Title: Ide, Insulin-degrading enzyme in Drosophila melanogaster [P22817]

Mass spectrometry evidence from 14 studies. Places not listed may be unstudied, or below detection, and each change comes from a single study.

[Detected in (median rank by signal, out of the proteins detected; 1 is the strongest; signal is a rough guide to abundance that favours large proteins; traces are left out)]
- S2R+ cells  no. 420 of 4200 (1 study)
- testis  no. 760 of 5700 (1 study)
- preblastoderm embryo extract  no. 640 of 2500 (1 study)
- embryo  no. 600 of 1600 (1 study)
- head  no. 1000 of 4600 (4 studies, 580 to 1600)
- prepupa  no. 1600 of 6900 (1 study)
- flight muscle  no. 1000 of 2200 (1 study)
- midgut  no. 1100 of 2400 (1 study)
- whole body  no. 1300 of 3100 (3 studies, 910 to 1700)
- larva  no. 2000 of 5100 (2 studies, 1400 to 2600)